**trkA Trk system potassium uptake protein TrkA in Bordetella pertussis**

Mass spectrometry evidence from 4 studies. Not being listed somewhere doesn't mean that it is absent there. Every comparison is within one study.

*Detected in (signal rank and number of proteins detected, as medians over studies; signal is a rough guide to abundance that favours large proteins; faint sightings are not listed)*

• cultured cells — rank 800 of 1500 (3 studies, 550 to 1200)

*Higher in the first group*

• hfq deletion vs wild type, both in iron-replete medium — Bordetella pertussis Tohama I cultured in Steiner-Scholte medium — quantified only in hfq mutant iron-replete (n=4)
• iron-depleted vs iron-replete medium, wild type — Bordetella pertussis Tohama I cultured in Steiner-Scholte medium — quantified only in WT iron-depleted (n=4)
• iron-depleted vs iron-replete medium, hfq mutant — Bordetella pertussis Tohama I cultured in Steiner-Scholte medium — 2.5-fold (n=4)